## H/ACA ribonucleoprotein complex subunit 3 (NOP10), Homo sapiens (entries 1 to 272 of 545)

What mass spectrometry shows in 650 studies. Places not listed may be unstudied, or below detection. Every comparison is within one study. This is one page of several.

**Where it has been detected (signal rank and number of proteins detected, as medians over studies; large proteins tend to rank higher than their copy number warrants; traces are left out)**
Merkel cell carcinoma xenograft tumor (Homo sapiens with Mus musculus)	rank 320 of 11000 (1 study)
SK-N-BE(2)-C cells	rank 320 of 4700 (1 study)
skin organoid epidermis	rank 810 of 7100 (1 study)
mobilized peripheral blood CD34+ cells	rank 890 of 8300 (1 study)
Flp-In 293 cells	rank 870 of 7700 (1 study)
KM12SM cells	rank 850 of 6700 (1 study)
imBMEP-A cells	rank 620 of 3500 (1 study)
leukemic stem/progenitor cells	rank 950 of 7800 (1 study)
KM12C cells	rank 900 of 6800 (1 study)
AGS cells	rank 820 of 5300 (3 studies, 560 to 4600)
A431 cells	rank 1000 of 7900 (3 studies, 920 to 1700)
IMR-90 cells	rank 980 of 7500 (1 study)
OV231 cells	rank 980 of 7200 (1 study)
AML cells	rank 910 of 6000 (3 studies, 860 to 2500)
iPSC-derived dopaminergic neurons	rank 1100 of 8800 (1 study)
PEO1 cells	rank 980 of 6300 (1 study)
HSC-6 cells	rank 720 of 3200 (1 study)
MEG-01 cells	rank 1200 of 7300 (2 studies, 880 to 1500)
OVCAR-3 cells	rank 1200 of 7300 (3 studies, 1000 to 3500)
OPM-2 cells	rank 1300 of 8100 (1 study)
trophectoderm-like cells	rank 1300 of 8600 (1 study)
HEL cells	rank 1100 of 5500 (1 study)
LP-1 cells	rank 1400 of 8100 (1 study)
astrocytes (Homo sapiens with Severe acute respiratory syndrome coronavirus 2)	rank 1100 of 5600 (1 study)
KMS-34 cells	rank 1100 of 4700 (1 study)
hematopoietic stem cells	rank 960 of 3500 (1 study)
astrocytes (Homo sapiens with Human immunodeficiency virus 1 with Severe acute respiratory syndrome coronavirus 2)	rank 1300 of 5600 (1 study)
C3A cells	rank 1000 of 3400 (1 study)
SK-HEP-1 cells	rank 1000 of 3600 (1 study)
MD55A3 cells	rank 1500 of 7700 (1 study)
CuFi-5 cells	rank 1100 of 3700 (1 study)
SK-N-BE(2) cells	rank 1500 of 6600 (2 studies)
astrocytes	rank 1400 of 5600 (1 study)
H460 cells	rank 1300 of 4800 (2 studies, 1000 to 1500)
CD34+ hematopoietic stem/progenitor cells	rank 1600 of 7000 (1 study)
skin tumor	rank 1500 of 6500 (1 study)
HEK293 Flp-In cells	rank 1700 of 8400 (1 study)
MV4-11 cells	rank 1500 of 6300 (6 studies, 430 to 3500)
THP-1 cells	rank 1500 of 6100 (10 studies, middle half 1100 to 2300)
NCI-H1975 cells	rank 1700 of 7900 (1 study)
SCC-25 cells	rank 1100 of 3300 (1 study)
SK-MEL-239 cells	rank 1300 of 4700 (1 study)
KM12 cells	rank 1400 of 5500 (2 studies, 1100 to 1800)
SK-N-BE(2) cells (Homo sapiens with Human alphaherpesvirus 3)	rank 1500 of 5600 (1 study)
bone marrow plasma cells	rank 1400 of 4900 (2 studies, 760 to 2000)
SK-MEL-147 cells	rank 1800 of 8000 (1 study)
chronic lymphocytic leukemia cells	rank 1300 of 4000 (2 studies, 1200 to 1400)
acute myeloid leukemia cells	rank 1300 of 4300 (1 study)
BE(2)-C cells	rank 1500 of 5400 (2 studies, 1200 to 1800)
neural progenitor cells	rank 1800 of 7500 (2 studies, 870 to 2700)
RMG-1 cells	rank 1000 of 2500 (1 study)
naive T cells	rank 1500 of 5400 (1 study)
iPSC-derived cardiomyocytes	rank 1700 of 6200 (3 studies, 330 to 2300)
brainstem organoids	rank 1200 of 3000 (1 study)
A1847 cells	rank 1400 of 4400 (1 study)
BLM cells	rank 1900 of 7700 (1 study)
LUHMES cells	rank 1500 of 4700 (2 studies, 1200 to 1800)
MO3.13 cells	rank 890 of 1700 (1 study)
T-REx-293 cells	rank 2000 of 8900 (1 study)
VL-17A cells	rank 1700 of 6100 (1 study)
OV81.2 cells	rank 1800 of 7200 (1 study)
memory T cells	rank 1600 of 5500 (1 study)
peripheral blood AML blasts	rank 1600 of 5500 (1 study)
low-grade serous ovarian carcinoma cell lines	rank 1600 of 5500 (1 study)
B-ALL cells	rank 930 of 1800 (1 study)
prostate cancer organoids	rank 1800 of 7100 (1 study)
skeletal muscle myotubes	rank 1300 of 3600 (1 study)
monocyte-derived macrophages	rank 1700 of 5700 (4 studies, 1300 to 3300)
colon cancer cells	rank 1700 of 6100 (1 study)
pluripotent stem cells	rank 1700 of 5600 (1 study)
THP-1 macrophages	rank 1700 of 5500 (3 studies, 880 to 3200)
A375 cells	rank 1800 of 6500 (8 studies, middle half 1600 to 2500)
HAP1 cells	rank 1900 of 7100 (9 studies, middle half 1800 to 2600)
bone marrow leukemic blasts	rank 1100 of 2200 (1 study)
iPSC-derived midbrain progenitor cells	rank 1900 of 6700 (1 study)
RPMI-8226 cells	rank 1600 of 4900 (3 studies, 900 to 1800)
MCF10A cells	rank 1900 of 6300 (7 studies, 1200 to 3900)
induced pluripotent stem cells	rank 2100 of 7700 (15 studies, middle half 1600 to 3200)
peripheral blood leukocytes	rank 1500 of 4100 (1 study)
Ramos cells	rank 1600 of 4500 (5 studies, 1200 to 4600)
SK-MEL-2 cells	rank 2000 of 6600 (1 study)
Jurkat cells	rank 1900 of 6500 (15 studies, middle half 1500 to 2900)
CD4+ T cells	rank 2100 of 7700 (2 studies, 1100 to 3200)
SW620 cells	rank 2000 of 6700 (4 studies, 570 to 2500)
HEK293 cells	rank 2000 of 6800 (33 studies, middle half 1600 to 2800)
liver metastasis	rank 2100 of 7000 (1 study)
endothelial colony forming cells	rank 2200 of 8300 (1 study)
NCI-H2030 cells	rank 1800 of 5600 (2 studies, 1600 to 2100)
peripheral blood mononuclear cells	rank 1900 of 5900 (2 studies, 1700 to 2100)
AMO-1 cells	rank 1800 of 5300 (1 study)
prostate cancer cells	rank 2100 of 7100 (3 studies, 940 to 3100)
Kasumi-1 cells	rank 1800 of 5200 (2 studies, 1100 to 2500)
Panc-1 cells	rank 2000 of 6600 (4 studies, 1200 to 3400)
valve interstitial cells	rank 2200 of 7600 (1 study)
jejunal enterocytes	rank 2000 of 6200 (1 study)
2102Ep cells	rank 1400 of 3200 (1 study)
Huh7 xenograft tumor (Homo sapiens with Mus musculus)	rank 1700 of 4400 (1 study)
LPS141 cells	rank 2100 of 6600 (1 study)
HMEC-1 cells	rank 1500 of 3300 (1 study)
CD4+CCR6+ T cells	rank 1800 of 5000 (1 study)
NCI-H1650 cells	rank 1500 of 3300 (1 study)
diffuse intrinsic pontine glioma cells	rank 1300 of 2600 (1 study)
pancreatic cancer cells	rank 2000 of 6300 (3 studies, 1000 to 2500)
HMy2.C1R cells	rank 2300 of 7700 (1 study)
MM.1S cells	rank 2000 of 5600 (8 studies, middle half 1500 to 3400)
ChiPS4 cells	rank 1600 of 3900 (1 study)
SNU-387 cells	rank 2100 of 6300 (2 studies, 1500 to 2700)
H9 embryonic stem cells	rank 1800 of 4600 (1 study)
CD8+ T cells	rank 1400 of 2900 (1 study)
teratoma	rank 1600 of 3400 (1 study)
kidney endothelial cells	rank 2500 of 8500 (1 study)
MelJuSo cells	rank 1900 of 5000 (2 studies, 1800 to 2000)
HL-60 cells	rank 2000 of 5500 (4 studies, 600 to 3300)
OMM2.3 cells	rank 1600 of 3300 (1 study)
786-O cells	rank 1300 of 2200 (1 study)
SW48 cells	rank 1600 of 3400 (1 study)
stratum corneum	rank 1600 of 3500 (1 study)
alveolar type 2 epithelial cells	rank 1400 of 2600 (1 study)
SW1463 cells	rank 2500 of 8600 (1 study)
OVCAR-8 cells	rank 2100 of 6000 (3 studies, 1200 to 4000)
BT40 cells	rank 1900 of 4600 (1 study)
neural stem cell spheroids	rank 1400 of 2600 (1 study)
EBC-1 cells	rank 2300 of 7100 (1 study)
cultured cancer cells	rank 2500 of 8300 (1 study)
melanoma tumor	rank 1400 of 2700 (1 study)
intracellular in epithelial cells (Pseudomonas aeruginosa with Homo sapiens)	rank 1800 of 4200 (1 study)
QBI-293 cells	rank 2300 of 7000 (1 study)
SUP-T1 cells	rank 1400 of 2700 (2 studies, 730 to 2200)
RKO cells	rank 1900 of 4700 (6 studies, 1600 to 3400)
AsPC-1 cells	rank 1800 of 4000 (1 study)
NBL-S cells	rank 1800 of 3900 (1 study)
regulatory T cells	rank 1600 of 3100 (1 study)
D283 Med cells	rank 2800 of 9600 (1 study)
MIA PaCa-2 cells	rank 2300 of 6500 (6 studies, 1500 to 3900)
P12-ICHIKAWA cells	rank 1700 of 3300 (1 study)
HPDE cells	rank 1500 of 2500 (1 study)
HPB-ALL cells	rank 1600 of 3200 (1 study)
liver endothelial cells	rank 2700 of 8400 (1 study)
IMR-32 cells	rank 1600 of 3200 (1 study)
aortic endothelial cells	rank 2700 of 8600 (1 study)
lung endothelial cells	rank 2700 of 8500 (1 study)
brain endothelial cells	rank 2700 of 8500 (1 study)
143B cells	rank 2000 of 4500 (1 study)
RPE1 cells	rank 1600 of 2900 (1 study)
OE33 cells	rank 2000 of 4600 (2 studies, 1800 to 2200)
iPSC-derived endothelial cells	rank 2400 of 6700 (1 study)
ALL-SIL cells	rank 1700 of 3300 (1 study)
mesenchymal stem cells	rank 2500 of 6800 (3 studies, 1500 to 2600)
HEK293T cells	rank 2300 of 5800 (28 studies, middle half 1800 to 3300)
RH36 cells	rank 2000 of 4300 (1 study)
umbilical vein endothelial cells	rank 2300 of 5900 (2 studies, 1900 to 2800)
HPAF-II cells	rank 1600 of 2700 (1 study)
glioblastoma primary cells	rank 1700 of 3200 (1 study)
conventional CD4+ T cells	rank 1700 of 3000 (1 study)
HT-29 cells	rank 2600 of 7100 (6 studies, 1100 to 4600)
pheochromocytoma cells	rank 1800 of 3600 (1 study)
MCF-7 cells	rank 2400 of 5900 (17 studies, middle half 1700 to 3500)
colorectal cancer organoid cells	rank 2100 of 4700 (2 studies, 1700 to 2600)
K562 cells	rank 2400 of 6200 (17 studies, middle half 1400 to 3600)
KYSE-270 cells	rank 2800 of 8300 (1 study)
NCI-H292 cells	rank 2400 of 6000 (1 study)
blood outgrowth endothelial cells	rank 2800 of 8300 (1 study)
thymus	rank 1700 of 3100 (1 study)
22Rv1 cells	rank 2200 of 5100 (5 studies, 1200 to 3500)
epidermis of skin equivalent	rank 1900 of 3700 (1 study)
T47D cells	rank 2400 of 5900 (1 study)
WPMY-1 cells	rank 1700 of 3100 (1 study)
induced regulatory T cells	rank 1800 of 3500 (1 study)
embryonic stem cells	rank 2600 of 7100 (6 studies, 640 to 4900)
BxPC-3 cells	rank 1500 of 2400 (1 study)
MOLT-16 cells	rank 1800 of 3400 (1 study)
LNCaP cells	rank 2500 of 6400 (4 studies, 1400 to 3400)
gastric cancer cell lines	rank 2700 of 7500 (1 study)
SK-N-SH cells	rank 1800 of 3300 (1 study)
AC16 cells	rank 2500 of 6500 (2 studies, 2100 to 3000)
MDA-MB-231 cells	rank 2200 of 4800 (18 studies, middle half 2000 to 2600)
PC-3 cells	rank 2700 of 7200 (6 studies, 1100 to 4600)
coronary artery endothelial cells	rank 2000 of 3900 (2 studies, 1900 to 2000)
dermal fibroblasts	rank 2500 of 6200 (2 studies, 1700 to 3300)
breast cell lines	rank 1500 of 2300 (1 study)
NCI-H660 cells	rank 3100 of 9500 (1 study)
HaCaT cells	rank 2300 of 5300 (6 studies, 140 to 3700)
SK-MEL-28 cells	rank 2700 of 7000 (2 studies, 1600 to 3800)
SK-N-SH cells (Homo sapiens with Japanese encephalitis virus)	rank 1800 of 3200 (1 study)
HepAD38 cells	rank 2100 of 4400 (1 study)
U2OS cells	rank 2600 of 6500 (8 studies, middle half 2000 to 3900)
CD34+ bone marrow cells	rank 2100 of 4100 (1 study)
endothelial cells	rank 2100 of 4300 (1 study)
DLD-1 cells	rank 2100 of 4200 (8 studies, middle half 1700 to 2600)
KM12L4a cells	rank 2400 of 5600 (1 study)
cardiac endothelial cells	rank 3000 of 8400 (1 study)
RD cells	rank 2900 of 7700 (2 studies, 2200 to 3500)
VCaP cells	rank 2700 of 7100 (1 study)
T cells	rank 2100 of 4000 (3 studies, 2000 to 3700)
skin mast cells	rank 1800 of 2900 (1 study)
adipose tissue mast cells	rank 1800 of 3000 (1 study)
PSN1 cells	rank 3100 of 8900 (1 study)
NCI-H23 cells	rank 2500 of 6100 (2 studies, 1400 to 3700)
HCT116 cells	rank 2500 of 5800 (19 studies, middle half 2100 to 3600)
articular chondrocytes	rank 2800 of 7200 (1 study)
OCI-AML2 cells	rank 2400 of 5200 (2 studies, 1100 to 3700)
peripheral blood leukemia cells	rank 2500 of 5600 (3 studies, 1500 to 2600)
N/TERT keratinocytes	rank 2300 of 4700 (1 study)
Panc 10.05 cells	rank 2400 of 5500 (1 study)
spleen	rank 1900 of 3200 (1 study)
stem cell-derived islets	rank 2300 of 4700 (1 study)
293T cells	rank 2400 of 5400 (2 studies, 1600 to 3300)
SCaBER cells	rank 2400 of 5400 (1 study)
HUVEC	rank 2800 of 7300 (4 studies, 2100 to 4600)
intestinal organoid monolayers (Homo sapiens with microbial community)	rank 2600 of 6300 (1 study)
EGI-1 cells	rank 2500 of 5800 (1 study)
CD8+ CAR-T cells	rank 2700 of 6400 (1 study)
adrenal gland	rank 2700 of 6300 (1 study)
OCI-AML3 cells	rank 2400 of 5200 (2 studies, 1200 to 3600)
PEER cells	rank 2000 of 3400 (1 study)
SK-N-SH cells (Homo sapiens with West Nile virus)	rank 1900 of 3200 (1 study)
A549-ACE2 cells (Homo sapiens with Severe acute respiratory syndrome-related coronavirus)	rank 2500 of 5700 (1 study)
HepG2 cells	rank 2800 of 7000 (16 studies, middle half 2200 to 3500)
jejunal enteroids	rank 2800 of 6700 (1 study)
H226 cells	rank 1900 of 3100 (1 study)
HMC3 cells	rank 3100 of 8100 (2 studies, 2500 to 3600)
HSB-2 cells	rank 2000 of 3300 (1 study)
lung adenocarcinoma cells	rank 2900 of 7100 (2 studies, 910 to 4900)
SaOS-2 cells	rank 2500 of 5400 (2 studies, 920 to 4100)
Huh7 cells (Homo sapiens with Severe acute respiratory syndrome coronavirus 2)	rank 3000 of 7600 (1 study)
nasal epithelium ALI culture (Homo sapiens with Severe acute respiratory syndrome coronavirus 2)	rank 2300 of 4300 (1 study)
HSMM-C3 cells	rank 2200 of 4100 (1 study)
A549 cells (Homo sapiens with Human adenovirus C serotype 5)	rank 2600 of 5600 (1 study)
pericytes (Homo sapiens with Human immunodeficiency virus 1 with Severe acute respiratory syndrome coronavirus 2)	rank 2800 of 6500 (1 study)
breast tumor	rank 2400 of 4700 (2 studies, 1600 to 3200)
induced hepatocytes	rank 2700 of 5900 (1 study)
ECRF24 cells	rank 2000 of 3300 (1 study)
kidney	rank 1900 of 3000 (1 study)
JeKo-1 cells	rank 2600 of 5500 (1 study)
Huh7 cells	rank 3000 of 7400 (9 studies, middle half 2900 to 4300)
THP-1 cells (Homo sapiens with Semliki Forest virus)	rank 2500 of 4900 (1 study)
SK-OV-3 cells	rank 2300 of 4400 (2 studies, 1900 to 2800)
CCRF-CEM cells	rank 2100 of 3600 (1 study)
A549-ACE2 cells	rank 2600 of 5400 (2 studies, 2500 to 2700)
EA.hy926 cells	rank 3200 of 7900 (2 studies, 2300 to 4000)
HPAC cells	rank 2800 of 6100 (1 study)
ovarian tumor	rank 3200 of 8100 (2 studies, 2700 to 3700)
ME-1 cells	rank 2700 of 5800 (1 study)
pericytes	rank 2900 of 6500 (1 study)
A549-ACE2 cells (Homo sapiens with Severe acute respiratory syndrome coronavirus 2)	rank 2600 of 5400 (2 studies, 2400 to 2800)
pericytes (Homo sapiens with Severe acute respiratory syndrome coronavirus 2)	rank 2900 of 6500 (1 study)
nasal epithelium ALI culture	rank 2400 of 4300 (1 study)
HEK293T cells (Homo sapiens with Severe acute respiratory syndrome coronavirus 2)	rank 2600 of 5200 (1 study)
HK-2 cells (Homo sapiens with Severe acute respiratory syndrome coronavirus 2)	rank 2400 of 4300 (1 study)
fibroblasts	rank 2500 of 4700 (3 studies, 1700 to 3000)
lung	rank 3100 of 7300 (4 studies, 2100 to 5900)
iPSC-derived astrocytes	rank 3000 of 6900 (3 studies, 2400 to 3700)
KCNR cells	rank 3400 of 8700 (1 study)
SW480 cells	rank 3000 of 6900 (7 studies, 630 to 6000)
skin fibroblasts	rank 2500 of 4500 (5 studies, 1600 to 3100)
HLE-B3 cells	rank 2500 of 4600 (1 study)
BJ-5ta cells	rank 3000 of 6400 (1 study)
293T cells (Homo sapiens with Severe acute respiratory syndrome coronavirus 2)	rank 3200 of 7600 (1 study)
Ewing sarcoma cells	rank 3200 of 7300 (1 study)
esophagus	rank 2400 of 4100 (2 studies, 1200 to 3600)
AML blasts	rank 2800 of 5800 (2 studies, 1800 to 3900)
organotypic epidermis	rank 3100 of 6700 (1 study)
cardiac organoids	rank 3000 of 6600 (1 study)
skin	rank 2700 of 5200 (1 study)
pancreas	rank 2200 of 3300 (2 studies, 1100 to 3200)
medulloblastoma	rank 3300 of 7700 (2 studies, 3000 to 3600)
LGG275 astrocytoma cells	rank 2700 of 5300 (1 study)
Hep3B2.1-7 cells	rank 3100 of 6600 (1 study)
neuroblastoma cells	rank 2300 of 3800 (1 study)
RCC4 cells	rank 3000 of 6300 (1 study)
hESC-derived organoids	rank 3200 of 7200 (1 study)
NLF cells	rank 2300 of 3600 (1 study)